# Protein changes in human HaCaT keratinocytes after three days of high-irradiance red light versus dark controls

HaCaT human keratinocytes were exposed to high-irradiance red LED light on a 12 h light/12 h dark cycle for three days, or kept unexposed as a sham control, in low-serum medium without phenol red. Red light is absorbed mainly by mitochondrial chromophores such as cytochrome c oxidase and is used therapeutically as photobiomodulation, but at the high irradiance used here it reduced keratinocyte viability. Whole-cell proteomes were compared by label-free mass spectrometry.

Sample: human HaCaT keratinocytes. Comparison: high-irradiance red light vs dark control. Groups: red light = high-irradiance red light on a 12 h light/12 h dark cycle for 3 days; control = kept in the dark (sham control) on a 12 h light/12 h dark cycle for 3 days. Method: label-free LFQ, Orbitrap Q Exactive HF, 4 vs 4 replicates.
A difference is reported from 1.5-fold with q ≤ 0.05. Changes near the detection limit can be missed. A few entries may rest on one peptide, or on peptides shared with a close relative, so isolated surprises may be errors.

Of 2335 proteins tested, 17 were higher and 11 lower in “red light” than in “control”.

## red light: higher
- TXNRD1, Thioredoxin reductase 1, cytoplasmic  34x, 4/4 agree
- AKR1C3, Aldo-keto reductase family 1 member C3  8.8x, 4/4 agree
- AKR1C2, Aldo-keto reductase family 1 member C2  4.2x, 4/4 agree

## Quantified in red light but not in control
- B7Z4U9, Calpastatin  4/4 replicates
- XAB2, Pre-mRNA-splicing factor SYF1  4/4 replicates
- NKRF, NF-kappa-B-repressing factor  4/4 replicates
- HMOX1, Heme oxygenase 1  4/4 replicates
- ARPC1A, Actin-related protein 2/3 complex subunit 1A  4/4 replicates
- TMEM43, Transmembrane protein 43  4/4 replicates
- RUNX1, Runt-related transcription factor 1  4/4 replicates
- YTHDF2, YTH domain-containing family protein 2  4/4 replicates
- LARP4, La-related protein 4  4/4 replicates
- HK2, Hexokinase-2  4/4 replicates
- PFDN4, Prefoldin subunit 4  4/4 replicates
- REXO2, Oligoribonuclease, mitochondrial  4/4 replicates
- EXOC8, Exocyst complex component 8  4/4 replicates
- ACAT2, Acetyl-CoA acetyltransferase, cytosolic  4/4 replicates

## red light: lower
- RAB13, Ras-related protein Rab-13  5.3x, 2/2 agree
- ITGA6, Integrin alpha-6  2x, 4/4 agree

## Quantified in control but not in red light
- IVD, Isovaleryl-CoA dehydrogenase, mitochondrial  4/4 replicates
- DERA, Deoxyribose-phosphate aldolase  4/4 replicates
- NUMB, Protein numb homolog  4/4 replicates
- GLG1, Golgi apparatus protein 1  4/4 replicates
- COPZ1, Coatomer subunit zeta-1  4/4 replicates
- TGFBI, Transforming growth factor-beta-induced protein ig-h3  4/4 replicates
- PPP2R5A, Serine/threonine-protein phosphatase 2A 56 kDa regulatory subunit alpha isoform  4/4 replicates
- COBLL1, Cordon-bleu protein-like 1  4/4 replicates
- NHSL3, NHS-like protein 3  4/4 replicates

The strongest increases are in thioredoxin reductase 1 (TXNRD1) and the aldo-keto reductases AKR1C3 and AKR1C2, with heme oxygenase 1 (HMOX1) detected only in exposed cells; all four are classic targets of the NRF2 antioxidant-response pathway. The study's western blots, however, did not show a significant rise of TXNRD1 or AKR1C3 under red light. RAB13 and integrin alpha-6 are lower after exposure. High-irradiance red light reduced cell viability in this system, so part of the response may reflect stressed cells.